DG 30:2

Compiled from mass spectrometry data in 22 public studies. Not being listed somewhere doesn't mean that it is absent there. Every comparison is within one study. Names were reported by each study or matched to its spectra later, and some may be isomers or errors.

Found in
• liver (Mus musculus); 3 studies
• blood plasma (Homo sapiens); 2 studies
• blood serum (Homo sapiens); 2 studies
• subcutaneous adipose tissue (Homo sapiens); 2 studies
• sciatic nerve (Mus musculus); 2 studies
• eggs (Aedes albopictus); 1 study
• head (Drosophila melanogaster); 1 study
• Huh7 cells (Homo sapiens); 1 study
• Huh-7 Lok cells (Homo sapiens); 1 study
• skeletal muscle (Homo sapiens); 1 study
• muscle (Homo sapiens); 1 study
• visceral adipose tissue (Homo sapiens); 1 study
• hepatocytes (Homo sapiens); 1 study
• dorsal root ganglion (Mus musculus); 1 study
• blood plasma (Mus musculus); 1 study
• epididymal adipose tissue (Mus musculus); 1 study
• cecum (Mus musculus); 1 study
• cecum (Mus musculus with Bacteroides thetaiotaomicron); 1 study
• ear skin (Mus musculus); 1 study
• feces (Mus musculus); 1 study
• blood plasma (Rattus norvegicus); 1 study
• distal colon (Rattus norvegicus); 1 study
• colon (Rattus norvegicus); 1 study
• intestinal neoplasm (Rattus norvegicus); 1 study

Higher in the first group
• feces of adult C57BL/6 mice; Altered Schaedler Flora colonization vs germ-free: 14-fold (n=7)
• feces of adult C57BL/6 mice; specific-pathogen-free microbiota vs germ-free: 5.1-fold (n=6)

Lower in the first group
• plasma of obese postmenopausal breast cancer survivors on the Ornish diet weight-loss program; 6 months vs baseline on the Ornish diet: 4-fold (n=10)
• colon of rats; fish oil vs control: 2.8-fold (n=3)
• colon of rats; fish oil vs no fish oil, both with AOM: 2.6-fold (n=3)
• Bacteroides thetaiotaomicron VPI-5482 cultures grown in minimal medium with lactose; spt deletion vs wild type: 5.7-fold (n=3)
• ear skin of mice at 10 weeks of age; Spade vs wild type at 10 weeks: 1.7-fold (n=3)